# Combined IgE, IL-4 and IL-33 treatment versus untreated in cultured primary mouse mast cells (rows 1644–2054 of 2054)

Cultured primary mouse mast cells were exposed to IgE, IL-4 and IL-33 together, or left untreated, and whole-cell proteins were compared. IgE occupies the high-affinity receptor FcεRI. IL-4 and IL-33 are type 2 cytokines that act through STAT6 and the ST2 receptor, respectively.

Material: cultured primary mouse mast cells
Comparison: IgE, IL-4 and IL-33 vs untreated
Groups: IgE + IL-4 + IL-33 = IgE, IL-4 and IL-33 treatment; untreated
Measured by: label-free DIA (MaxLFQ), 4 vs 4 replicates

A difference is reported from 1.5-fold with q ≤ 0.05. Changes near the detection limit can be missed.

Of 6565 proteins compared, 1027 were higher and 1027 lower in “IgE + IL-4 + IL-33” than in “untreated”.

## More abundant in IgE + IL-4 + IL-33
Gene,Name,Factor
G6pdx,Glucose-6-phosphate 1-dehydrogenase X,1.6-fold
Lypla1,Acyl-protein thioesterase 1,1.6-fold
Traf3,TNF receptor-associated factor 3,1.6-fold
Abcc1,Multidrug resistance-associated protein 1,1.6-fold
Ilvbl,2-hydroxyacyl-CoA lyase 2,1.6-fold
P2rx1,P2X purinoceptor 1,1.6-fold
Bhlhe40,Class E basic helix-loop-helix protein 40,1.6-fold
Slc25a3,Solute carrier family 25 member 3,1.6-fold
Abcf3,ATP-binding cassette sub-family F member 3,1.6-fold
Uggt1,UDP-glucose:glycoprotein glucosyltransferase 1,1.6-fold
Q8C708,Transmembrane protein C16orf54 homolog,1.6-fold
Acot11,Acyl-coenzyme A thioesterase 11,1.6-fold
Cenpb,Major centromere autoantigen B,1.6-fold
Micall2,MICAL-like protein 2,1.6-fold
Lpar1,Lysophosphatidic acid receptor 1,1.6-fold
Ftl1,Ferritin light chain 1,1.6-fold
Fah,Fumarylacetoacetase,1.6-fold
Gusb,Beta-glucuronidase,1.6-fold
Eef1b,Elongation factor 1-beta,1.6-fold
Smap,Small acidic protein,1.6-fold
Mrpl14,Large ribosomal subunit protein uL14m,1.6-fold
Slc38a2,Sodium-coupled neutral amino acid symporter 2,1.6-fold
Pigx,"GPI alpha-1,4-mannosyltransferase I, stabilizing subunit",1.6-fold
Slc20a2,Sodium-dependent phosphate transporter 2,1.6-fold
Cnot6l,CCR4-NOT transcription complex subunit 6-like,1.6-fold
Dnajb12,DnaJ homolog subfamily B member 12,1.6-fold
Acyp2,Acylphosphatase-2,1.6-fold
Stat5b,Signal transducer and activator of transcription 5B,1.6-fold
Pura,Transcriptional activator protein Pur-alpha,1.6-fold
Fam3c,Protein FAM3C,1.6-fold
Ppib,Peptidyl-prolyl cis-trans isomerase B,1.6-fold
Tpp2,Tripeptidyl-peptidase 2,1.6-fold
Eno1,Alpha-enolase,1.6-fold
Ube3b,Ubiquitin-protein ligase E3B,1.6-fold
Ndufb7,NADH dehydrogenase [ubiquinone] 1 beta subcomplex subunit 7,1.6-fold
Natd1,Protein NATD1,1.6-fold
Sash3,SAM and SH3 domain-containing protein 3,1.6-fold
Necap2,Adaptin ear-binding coat-associated protein 2,1.6-fold
Pecam1,Platelet endothelial cell adhesion molecule,1.6-fold
Gne,Bifunctional UDP-N-acetylglucosamine 2-epimerase/N-acetylmannosamine kinase,1.6-fold
Isg15,Ubiquitin-like protein ISG15,1.6-fold
Galns,N-acetylgalactosamine-6-sulfatase,1.6-fold
Rpia,Ribose-5-phosphate isomerase,1.6-fold
Parp9,Protein mono-ADP-ribosyltransferase PARP9,1.6-fold
Myl6,Myosin light polypeptide 6,1.6-fold
Mcrip1,Mapk-regulated corepressor-interacting protein 1,1.6-fold
Rpl18a,Large ribosomal subunit protein eL20,1.6-fold
Pitpnb,Phosphatidylinositol transfer protein beta isoform,1.6-fold
Nme1,Nucleoside diphosphate kinase A,1.6-fold
Q8C3W1,Uncharacterized protein C1orf198 homolog,1.6-fold
Plod3,Multifunctional procollagen lysine hydroxylase and glycosyltransferase LH3,1.6-fold
Tm9sf3,Transmembrane 9 superfamily member 3,1.6-fold
Dnaja1,DnaJ homolog subfamily A member 1,1.6-fold
Fyb1,FYN-binding protein 1,1.6-fold
Rps16,Small ribosomal subunit protein uS9,1.6-fold
Pnp,Purine nucleoside phosphorylase,1.6-fold
Samsn1,SAM domain-containing protein SAMSN-1,1.6-fold
Tmem168,Transmembrane protein 168,1.6-fold
Mavs,Mitochondrial antiviral-signaling protein,1.6-fold
Srsf6,Serine/arginine-rich splicing factor 6,1.6-fold
Ctsb,Cathepsin B,1.6-fold
Hs2st1,Heparan sulfate 2-O-sulfotransferase 1,1.6-fold
Ap2m1,AP-2 complex subunit mu,1.6-fold
Epdr1,Mammalian ependymin-related protein 1,1.6-fold
Hnrnpa3,Heterogeneous nuclear ribonucleoprotein A3,1.6-fold
Trex1,Three-prime repair exonuclease 1,1.6-fold
Srsf1,Serine/arginine-rich splicing factor 1,1.6-fold
Csk,Tyrosine-protein kinase CSK,1.6-fold
Sema4d,Semaphorin-4D,1.6-fold
Lpcat3,Lysophospholipid acyltransferase 5,1.6-fold
B3galt6,"Beta-1,3-galactosyltransferase 6",1.6-fold
Notch2,Neurogenic locus notch homolog protein 2,1.6-fold
Serinc3,Serine incorporator 3,1.6-fold
Aoah,Acyloxyacyl hydrolase,1.6-fold
Rps3a,Small ribosomal subunit protein eS1,1.6-fold
Hypk,Huntingtin-interacting protein K,1.6-fold
Slc25a5,ADP/ATP translocase 2,1.6-fold
Vps39,Vam6/Vps39-like protein,1.6-fold
Rpl3,Large ribosomal subunit protein uL3,1.6-fold
Emc7,Endoplasmic reticulum membrane protein complex subunit 7,1.6-fold
Tmem94,Transmembrane protein 94,1.6-fold
Lbr,Delta(14)-sterol reductase LBR,1.6-fold
Dnajb11,DnaJ homolog subfamily B member 11,1.6-fold
Rpl36a,Large ribosomal subunit protein eL42,1.6-fold
Abi1,Abl interactor 1,1.6-fold
Stx6,Syntaxin-6,1.6-fold
Cap1,Adenylyl cyclase-associated protein 1,1.6-fold
Slc1a5,Neutral amino acid transporter B(0),1.6-fold
Eif3k,Eukaryotic translation initiation factor 3 subunit K,1.6-fold
Rps13,Small ribosomal subunit protein uS15,1.6-fold
Rpa3,Replication protein A 14 kDa subunit,1.5-fold
Bsg,Basigin,1.5-fold
Psma2,Proteasome subunit alpha type-2,1.5-fold
Coro1a,Coronin-1A,1.5-fold
Copg1,Coatomer subunit gamma-1,1.5-fold
Smdt1,"Essential MCU regulator, mitochondrial",1.5-fold
C1galt1,Glycoprotein-N-acetylgalactosamine 3-beta-galactosyltransferase 1,1.5-fold
Ube2l3,Ubiquitin-conjugating enzyme E2 L3,1.5-fold
Gp1ba,Platelet glycoprotein Ib alpha chain,1.5-fold
Atp2b1,Plasma membrane calcium-transporting ATPase 1,1.5-fold
RTRAF,"RNA transcription, translation and transport factor protein",1.5-fold
Rplp0,Large ribosomal subunit protein uL10,1.5-fold
Sfxn1,Sideroflexin-1,1.5-fold
Hspa4l,Heat shock 70 kDa protein 4L,1.5-fold
Ireb2,Iron-responsive element-binding protein 2,1.5-fold
Aph1a,Gamma-secretase subunit APH-1A,1.5-fold
Pycr3,Pyrroline-5-carboxylate reductase 3,1.5-fold
Srsf5,Serine/arginine-rich splicing factor 5,1.5-fold
Mvk,Mevalonate kinase,1.5-fold
Srm,Spermidine synthase,1.5-fold
Actr2,Actin-related protein 2,1.5-fold
Ywhaq,14-3-3 protein theta,1.5-fold
Trappc1,Trafficking protein particle complex subunit 1,1.5-fold
Gnb1,Guanine nucleotide-binding protein G(I)/G(S)/G(T) subunit beta-1,1.5-fold
Fermt3,Fermitin family homolog 3,1.5-fold
Gskip,GSK3B-interacting protein,1.5-fold
Ddx39a,ATP-dependent RNA helicase DDX39A,1.5-fold
Nap1l1,Nucleosome assembly protein 1-like 1,1.5-fold
Nras,GTPase NRas,1.5-fold
Psma7,Proteasome subunit alpha type-7,1.5-fold
Hacl1,2-hydroxyacyl-CoA lyase 1,1.5-fold
Pggt1b,Geranylgeranyl transferase type-1 subunit beta,1.5-fold
Tollip,Toll-interacting protein,1.5-fold
Tmem106a,Transmembrane protein 106A,1.5-fold
Uqcrb,Cytochrome b-c1 complex subunit 7,1.5-fold
Nt5c3b,7-methylguanosine phosphate-specific 5'-nucleotidase,1.5-fold
Cd84,SLAM family member 5,1.5-fold
Hmbs,Porphobilinogen deaminase,1.5-fold
Aldoc,Fructose-bisphosphate aldolase C,1.5-fold
Emc10,ER membrane protein complex subunit 10,1.5-fold
Pde3b,"cGMP-inhibited 3',5'-cyclic phosphodiesterase 3B",1.5-fold
Pdxk,Pyridoxal kinase,1.5-fold
Gmppa,Mannose-1-phosphate guanylyltransferase regulatory subunit alpha,1.5-fold
Otub1,Ubiquitin thioesterase OTUB1,1.5-fold
Ppp2r2d,Serine/threonine-protein phosphatase 2A 55 kDa regulatory subunit B delta isoform,1.5-fold
Hdlbp,Vigilin,1.5-fold
Tom1,Target of Myb1 membrane trafficking protein,1.5-fold
Brox,BRO1 domain-containing protein BROX,1.5-fold
Rida,2-iminobutanoate/2-iminopropanoate deaminase,1.5-fold
Copb1,Coatomer subunit beta,1.5-fold
Hvcn1,Voltage-gated hydrogen channel 1,1.5-fold
Prdx1,Peroxiredoxin-1,1.5-fold
Eef1a1,Elongation factor 1-alpha 1,1.5-fold
Gbp2,Guanylate-binding protein 2,1.5-fold
Gmps,GMP synthase [glutamine-hydrolyzing],1.5-fold
Got1,"Aspartate aminotransferase, cytoplasmic",1.5-fold
Trappc4,Trafficking protein particle complex subunit 4,1.5-fold
Stx7,Syntaxin-7,1.5-fold
Rnf130,E3 ubiquitin-protein ligase RNF130,1.5-fold
Rnf181,E3 ubiquitin-protein ligase RNF181,1.5-fold
Il4r,Interleukin-4 receptor subunit alpha,1.5-fold
Mdh2,"Malate dehydrogenase, mitochondrial",1.5-fold
Mesd,LRP chaperone MESD,1.5-fold
Srsf7,Serine/arginine-rich splicing factor 7,1.5-fold
Mettl7a1,Methyltransferase-like 7A1,1.5-fold
Ube2h,Ubiquitin-conjugating enzyme E2 H,1.5-fold
Fdft1,Squalene synthase,1.5-fold
Gpi,Glucose-6-phosphate isomerase,1.5-fold
Txnrd1,"Thioredoxin reductase 1, cytoplasmic",1.5-fold
Cpox,"Oxygen-dependent coproporphyrinogen-III oxidase, mitochondrial",1.5-fold
Ncf2,Neutrophil cytosol factor 2,1.5-fold
Pcyt1a,Choline-phosphate cytidylyltransferase A,1.5-fold
Psmd1,26S proteasome non-ATPase regulatory subunit 1,1.5-fold
Atp6v0a1,V-type proton ATPase 116 kDa subunit a 1,1.5-fold
Rmdn1,Regulator of microtubule dynamics protein 1,1.5-fold
Nt5c3a,Cytosolic 5'-nucleotidase 3A,1.5-fold
Pilrb,Paired immunoglobulin-like type 2 receptor beta,1.5-fold
Chm,Rab proteins geranylgeranyltransferase component A 1,1.5-fold
Arhgef10l,Rho guanine nucleotide exchange factor 10-like protein,1.5-fold
Psmb2,Proteasome subunit beta type-2,1.5-fold
Tmem33,Transmembrane protein 33,1.5-fold
Ncl,Nucleolin,1.5-fold
Eef2,Elongation factor 2,1.5-fold
Psmb7,Proteasome subunit beta type-7,1.5-fold
Ptbp2,Polypyrimidine tract-binding protein 2,1.5-fold
Rhoa,Transforming protein RhoA,1.5-fold
Maco1,Macoilin,1.5-fold
Relb,Transcription factor RelB,1.5-fold
Tap2,Antigen peptide transporter 2,1.5-fold
Rbms1,"RNA-binding motif, single-stranded-interacting protein 1",1.5-fold
Htra2,"Serine protease HTRA2, mitochondrial",1.5-fold
Slc29a1,Equilibrative nucleoside transporter 1,1.5-fold
Rpl13,Large ribosomal subunit protein eL13,1.5-fold
Sec24c,"Sec24-related gene family, member C (S. cerevisiae)",1.5-fold
Snrnp70,U1 small nuclear ribonucleoprotein 70 kDa,1.5-fold
Mcoln1,Mucolipin-1,1.5-fold
Oard1,ADP-ribose glycohydrolase OARD1,1.5-fold
Qars1,Glutamine--tRNA ligase,1.5-fold
Spring1,SREBP regulating gene protein,1.5-fold
Stt3b,Dolichyl-diphosphooligosaccharide--protein glycosyltransferase subunit STT3B,1.5-fold
Ncln,BOS complex subunit NCLN,1.5-fold
Vma22,Vacuolar ATPase assembly protein VMA22,1.5-fold
Tmlhe,"Trimethyllysine dioxygenase, mitochondrial",1.5-fold
Tmem43,Transmembrane protein 43,1.5-fold
Tm9sf4,Transmembrane 9 superfamily member 4,1.5-fold
Spr,Sepiapterin reductase,1.5-fold
Itgav,Integrin alpha-V,1.5-fold
RtcA,RNA 3'-terminal phosphate cyclase,1.5-fold
Dhdh,"Trans-1,2-dihydrobenzene-1,2-diol dehydrogenase",1.5-fold
Magt1,Dolichyl-diphosphooligosaccharide--protein glycosyltransferase subunit MAGT1,1.5-fold

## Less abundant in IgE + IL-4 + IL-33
Gene name,Name,Factor
Rest,RE1-silencing transcription factor,1.6-fold
Znf768,Zinc finger protein 768,1.6-fold
Akt2,RAC-beta serine/threonine-protein kinase,1.6-fold
Cbr4,3-oxoacyl-[acyl-carrier-protein] reductase,1.6-fold
Zbtb2,Zinc finger and BTB domain-containing 2,1.6-fold
Ulk1,Serine/threonine-protein kinase ULK1,1.6-fold
Rgs12,Regulator of G-protein signaling 12,1.6-fold
Med17,Mediator of RNA polymerase II transcription subunit 17,1.6-fold
Ercc4,DNA repair endonuclease XPF,1.6-fold
Aldh1b1,"Aldehyde dehydrogenase X, mitochondrial",1.6-fold
Prpf38b,Pre-mRNA-splicing factor 38B,1.6-fold
Ttc7b,Tetratricopeptide repeat protein 7B,1.6-fold
2310022A10Rik,RIKEN cDNA 2310022A10 gene,1.6-fold
Psd4,PH and SEC7 domain-containing protein 4,1.6-fold
Ythdc1,YTH domain-containing protein 1,1.6-fold
Col15a1,Collagen alpha-1(XV) chain,1.6-fold
Prkar2b,cAMP-dependent protein kinase type II-beta regulatory subunit,1.6-fold
Sirt7,NAD-dependent protein deacetylase sirtuin-7,1.6-fold
Mtif3,"Translation initiation factor IF-3, mitochondrial",1.6-fold
Pagr1a,PAXIP1-associated glutamate-rich protein 1A,1.6-fold
Mrpl27,Large ribosomal subunit protein bL27m,1.6-fold
Tns1,Tensin-1,1.6-fold
Pygo2,Pygopus 2,1.6-fold
Iqce,IQ domain-containing protein E,1.6-fold
Hsdl2,Hydroxysteroid dehydrogenase-like protein 2,1.6-fold
Mlycd,"Malonyl-CoA decarboxylase, mitochondrial",1.6-fold
Carnmt1,Carnosine N-methyltransferase,1.6-fold
Tbc1d4,TBC1 domain family member 4,1.6-fold
Ppp1r13b,Apoptosis-stimulating of p53 protein 1,1.6-fold
Kansl1,KAT8 regulatory NSL complex subunit 1,1.6-fold
Ppwd1,Peptidylprolyl isomerase domain and WD repeat-containing protein 1,1.6-fold
Sox5,Transcription factor SOX-5,1.6-fold
Micu2,"Calcium uptake protein 2, mitochondrial",1.6-fold
Proser1,Proline and serine-rich protein 1,1.6-fold
Cop1,E3 ubiquitin-protein ligase COP1,1.6-fold
Trpm7,Transient receptor potential cation channel subfamily M member 7,1.6-fold
Map3k5,Mitogen-activated protein kinase kinase kinase 5,1.6-fold
Meak7,MTOR-associated protein MEAK7,1.6-fold
Ltbr,Tumor necrosis factor receptor superfamily member 3,1.6-fold
Ppil2,RING-type E3 ubiquitin-protein ligase PPIL2,1.6-fold
Osbpl5,Oxysterol-binding protein-related protein 5,1.6-fold
Qrich1,Transcriptional regulator QRICH1,1.6-fold
Carm1,Histone-arginine methyltransferase CARM1,1.6-fold
Saal1,Protein SAAL1,1.6-fold
Kmt2b,Histone-lysine N-methyltransferase 2B,1.6-fold
Leng1,Leukocyte receptor cluster member 1 homolog,1.6-fold
Ccdc174,Coiled-coil domain-containing protein 174,1.6-fold
Paxbp1,PAX3- and PAX7-binding protein 1,1.6-fold
Ubr1,E3 ubiquitin-protein ligase UBR1,1.6-fold
Poldip2,Polymerase delta-interacting protein 2,1.6-fold
Prr12,Proline-rich protein 12,1.6-fold
Lemd3,Inner nuclear membrane protein Man1,1.6-fold
Fam193b,Protein FAM193B,1.6-fold
Rars2,"Probable arginine--tRNA ligase, mitochondrial",1.6-fold
Dnajb5,DnaJ homolog subfamily B member 5,1.6-fold
Dnajc8,DnaJ homolog subfamily C member 8,1.6-fold
RO60,RNA-binding protein Ro60,1.6-fold
Taf11,Transcription initiation factor TFIID subunit 11,1.6-fold
Clasrp,CLK4-associating serine/arginine rich protein,1.6-fold
Baz1a,Bromodomain adjacent to zinc finger domain protein 1A,1.6-fold
Cactin,Splicing factor Cactin,1.6-fold
Kdm3b,Lysine-specific demethylase 3B,1.6-fold
Gtf2b,Transcription initiation factor IIB,1.6-fold
Ccdc90b,"Coiled-coil domain-containing protein 90B, mitochondrial",1.6-fold
Hsd17b8,(3R)-3-hydroxyacyl-CoA dehydrogenase,1.6-fold
Pgam5,"Serine/threonine-protein phosphatase PGAM5, mitochondrial",1.6-fold
Api5,Apoptosis inhibitor 5,1.6-fold
Brd3,Bromodomain-containing protein 3,1.6-fold
Nfic,Nuclear factor 1 C-type,1.6-fold
Nsd1,"Histone-lysine N-methyltransferase, H3 lysine-36 specific",1.6-fold
Pcca,"Propionyl-CoA carboxylase alpha chain, mitochondrial",1.6-fold
Tpbgl,Trophoblast glycoprotein-like,1.6-fold
Larp7,La-related protein 7,1.6-fold
Mblac1,Metallo-beta-lactamase domain-containing protein 1,1.6-fold
Rnf135,E3 ubiquitin-protein ligase RNF135,1.6-fold
Acat1,"Acetyl-CoA acetyltransferase, mitochondrial",1.6-fold
Gemin6,Gem-associated protein 6,1.6-fold
Taf4,TATA-box-binding protein-associated factor 4,1.6-fold
Sp100,Nuclear autoantigen Sp-100,1.6-fold
Hells,Lymphocyte-specific helicase,1.6-fold
Cadm1,Cell adhesion molecule 1,1.6-fold
Haus5,HAUS augmin-like complex subunit 5,1.6-fold
Dus2,tRNA-dihydrouridine(20) synthase [NAD(P)+]-like,1.6-fold
Pex5l,PEX5-related protein,1.6-fold
Ctnnbl1,Beta-catenin-like protein 1,1.6-fold
Mcm4,DNA replication licensing factor MCM4,1.6-fold
Postn,Periostin,1.6-fold
Sympk,Symplekin,1.6-fold
Vps50,Syndetin,1.6-fold
Pex11b,Peroxisomal membrane protein 11B,1.6-fold
Chd4,Chromodomain-helicase-DNA-binding protein 4,1.6-fold
Brd8,Bromodomain-containing protein 8,1.6-fold
Zfc3h1,"Zinc finger, C3H1-type-containing",1.6-fold
Spice1,Spindle and centriole-associated protein 1,1.6-fold
Smarca5,SWI/SNF-related matrix-associated actin-dependent regulator of chromatin subfamily A member 5,1.6-fold
Usp39,Ubiquitin carboxyl-terminal hydrolase 39,1.6-fold
Nprl3,GATOR1 complex protein NPRL3,1.6-fold
Pold3,DNA polymerase delta subunit 3,1.6-fold
Baz2a,Bromodomain adjacent to zinc finger domain protein 2A,1.6-fold
Xpc,DNA repair protein complementing XP-C cells homolog,1.6-fold
Matr3,Matrin-3,1.6-fold
Znf428,Zinc finger protein 428,1.6-fold
Fer,Tyrosine-protein kinase Fer,1.6-fold
Rbm22,Pre-mRNA-splicing factor RBM22,1.6-fold
Trim36,E3 ubiquitin-protein ligase Trim36,1.6-fold
Rufy2,RUN and FYVE domain-containing protein 2,1.6-fold
Asxl2,Putative Polycomb group protein ASXL2,1.6-fold
Nsmce2,E3 SUMO-protein ligase NSE2,1.6-fold
Txnip,Thioredoxin-interacting protein,1.6-fold
Golga1,Golgin subfamily A member 1,1.6-fold
Pkn2,Serine/threonine-protein kinase N2,1.6-fold
Cd72,B-cell differentiation antigen CD72,1.6-fold
Sptan1,"Spectrin alpha chain, non-erythrocytic 1",1.6-fold
Aff4,AF4/FMR2 family member 4,1.6-fold
Sorbs1,Sorbin and SH3 domain-containing protein 1,1.6-fold
Snip1,Smad nuclear-interacting protein 1,1.6-fold
Cdk7,Cyclin-dependent kinase 7,1.6-fold
Dcaf13,DDB1- and CUL4-associated factor 13,1.6-fold
Ckap5,Cytoskeleton-associated protein 5,1.6-fold
Leo1,RNA polymerase-associated protein LEO1,1.6-fold
Trmt10c,tRNA methyltransferase 10 homolog C,1.6-fold
Ncor2,Nuclear receptor corepressor 2,1.6-fold
Dapk3,Death-associated protein kinase 3,1.6-fold
Sos1,Son of sevenless homolog 1,1.6-fold
Setd1a,Histone-lysine N-methyltransferase SETD1A,1.6-fold
Rgs10,Regulator of G-protein signaling 10,1.6-fold
Ccdc117,Coiled-coil domain-containing protein 117,1.6-fold
Dop1a,Protein DOP1A,1.6-fold
Sec24b,"Sec24-related gene family, member B (S. cerevisiae)",1.6-fold
Sde2,Splicing regulator SDE2,1.5-fold
Arhgef18,Rho guanine nucleotide exchange factor 18,1.5-fold
Ttf1,Transcription termination factor 1,1.5-fold
Zmym4,Zinc finger MYM-type protein 4,1.5-fold
Pes1,Pescadillo homolog,1.5-fold
Pbx2,Pre-B-cell leukemia transcription factor 2,1.5-fold
Ttc28,Tetratricopeptide repeat protein 28,1.5-fold
Psip1,PC4 and SFRS1-interacting protein,1.5-fold
Acsf3,"Malonate--CoA ligase ACSF3, mitochondrial",1.5-fold
Acot2,"Acyl-coenzyme A thioesterase 2, mitochondrial",1.5-fold
Map4k5,Mitogen-activated protein kinase kinase kinase kinase 5,1.5-fold
Xpo5,Exportin-5,1.5-fold
Tspan14,Tetraspanin-14,1.5-fold
Rcl1,RNA 3'-terminal phosphate cyclase-like protein,1.5-fold
Ikzf5,Zinc finger protein Pegasus,1.5-fold
Flot2,Flotillin-2,1.5-fold
Ppfibp1,Liprin-beta-1,1.5-fold
Inppl1,"Phosphatidylinositol 3,4,5-trisphosphate 5-phosphatase 2",1.5-fold
Supt6h,Transcription elongation factor SPT6,1.5-fold
Slc38a10,Solute carrier family 38 member 10,1.5-fold
Zfp180,Zinc finger protein 180,1.5-fold
E2f4,Transcription factor E2F4,1.5-fold
Ddx41,Probable ATP-dependent RNA helicase DDX41,1.5-fold
Cep20,Centrosomal protein 20,1.5-fold
Cdkn2aip,CDKN2A-interacting protein,1.5-fold
Snx29,Sorting nexin-29,1.5-fold
Sugp1,SURP and G-patch domain-containing protein 1,1.5-fold
Rfx1,MHC class II regulatory factor RFX1,1.5-fold
Arid3a,AT-rich interactive domain-containing protein 3A,1.5-fold
Arhgap21,Rho GTPase-activating protein 21,1.5-fold
Acadm,"Medium-chain specific acyl-CoA dehydrogenase, mitochondrial",1.5-fold
Wdr73,Integrator complex assembly factor WDR73,1.5-fold
Nfia,Nuclear factor 1 A-type,1.5-fold
Gnaq,Guanine nucleotide-binding protein G(q) subunit alpha,1.5-fold
Dcaf6,DDB1- and CUL4-associated factor 6,1.5-fold
Med13,Mediator of RNA polymerase II transcription subunit 13,1.5-fold
Me2,"NAD-dependent malic enzyme, mitochondrial",1.5-fold
Rad50,DNA repair protein RAD50,1.5-fold
Card11,Caspase recruitment domain-containing protein 11,1.5-fold
Tsc2,Tuberin,1.5-fold
Wdr33,pre-mRNA 3' end processing protein WDR33,1.5-fold
Wls,Protein wntless homolog,1.5-fold
Ino80e,INO80 complex subunit E,1.5-fold
Cdca2,Cell division cycle-associated protein 2,1.5-fold
Ncor1,Nuclear receptor corepressor 1,1.5-fold
Rasgrp4,RAS guanyl-releasing protein 4,1.5-fold
Stk17b,Serine/threonine-protein kinase 17B,1.5-fold
Fgd3,"FYVE, RhoGEF and PH domain-containing protein 3",1.5-fold
Hmga1,High mobility group protein HMG-I/HMG-Y,1.5-fold
Pter,N-acetyltaurine hydrolase,1.5-fold
Dnajc17,DnaJ homolog subfamily C member 17,1.5-fold
Arid2,AT-rich interactive domain-containing protein 2,1.5-fold
Pwp1,Periodic tryptophan protein 1 homolog,1.5-fold
Med8,Mediator of RNA polymerase II transcription subunit 8,1.5-fold
Timm44,Mitochondrial import inner membrane translocase subunit TIM44,1.5-fold
Atr,Serine/threonine-protein kinase ATR,1.5-fold
Znf687,Zinc finger protein 687,1.5-fold
Trim28,Transcription intermediary factor 1-beta,1.5-fold
Prp4k,Serine/threonine-protein kinase PRP4 homolog,1.5-fold
Ssna1,Microtubule nucleation factor SSNA1,1.5-fold
Med15,Mediator of RNA polymerase II transcription subunit 15,1.5-fold
Spata2l,Spermatogenesis-associated protein 2-like protein,1.5-fold
Ythdf3,YTH domain-containing family protein 3,1.5-fold
Snrpd2,Small nuclear ribonucleoprotein Sm D2,1.5-fold
Top2b,DNA topoisomerase 2-beta,1.5-fold
Amph,Amphiphysin,1.5-fold
Flot1,Flotillin-1,1.5-fold
Hira,Protein HIRA,1.5-fold
Klc3,Kinesin light chain 3,1.5-fold
Notch1,Neurogenic locus notch homolog protein 1,1.5-fold
Sephs2,"Selenide, water dikinase 2",1.5-fold
Lrrc41,Leucine-rich repeat-containing protein 41,1.5-fold
Celf1,CUGBP Elav-like family member 1,1.5-fold
Plrg1,Pleiotropic regulator 1,1.5-fold
Pelp1,"Proline-, glutamic acid- and leucine-rich protein 1",1.5-fold
Cenpt,Centromere protein T,1.5-fold
Nckipsd,NCK-interacting protein with SH3 domain,1.5-fold
Tyw1,S-adenosyl-L-methionine-dependent tRNA 4-demethylwyosine synthase TYW1,1.5-fold
Cpa3,Mast cell carboxypeptidase A,1.5-fold
Paxip1,PAX-interacting protein 1,1.5-fold
Rictor,Rapamycin-insensitive companion of mTOR,1.5-fold
H1-5,Histone H1.5,1.5-fold